# Felis catus ARL6IP5 PRA1 family protein

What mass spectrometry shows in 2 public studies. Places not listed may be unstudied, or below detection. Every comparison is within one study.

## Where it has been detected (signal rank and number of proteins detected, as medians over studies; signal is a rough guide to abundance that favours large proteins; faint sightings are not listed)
- skeletal muscle  #160 of 2100 (1 study)
- connective tissue  #400 of 1800 (1 study)
- adipose tissue  #230 of 350 (1 study)
- renal cortex  #900 of 2600 (1 study)
- renal medulla  #1000 of 2400 (1 study)